**Antibacterial peptide PMAP-37 (PMAP37) in Sus scrofa [P49932]**

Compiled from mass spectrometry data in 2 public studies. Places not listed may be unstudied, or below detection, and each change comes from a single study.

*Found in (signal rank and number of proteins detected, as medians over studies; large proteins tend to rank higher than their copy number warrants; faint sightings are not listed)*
feces (microbial community with Sus scrofa domesticus) [rank 82 of 160 (1 study)]
lung [rank 1600 of 6100 (1 study)]

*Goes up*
endpoint after lavage and harmful ventilation vs before injury [lung biopsies of anaesthetised Yorkshire pigs]: 5.1× (n=2)